**Rattus norvegicus Chadl Chondroadherin-like protein**

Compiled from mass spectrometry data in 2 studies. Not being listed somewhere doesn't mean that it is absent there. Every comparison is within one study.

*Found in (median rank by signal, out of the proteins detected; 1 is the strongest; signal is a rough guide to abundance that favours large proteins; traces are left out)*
  RCS cells; no. 1500 of 3400 (1 study)

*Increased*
  NHE6 knockout vs wild type [hippocampus of young (1.5-month-old) male rats]: 1.5x (n=7)
  NHE6 knockout vs wild type [hippocampus of 8.5-month-old male rats]: 1.5x (n=7)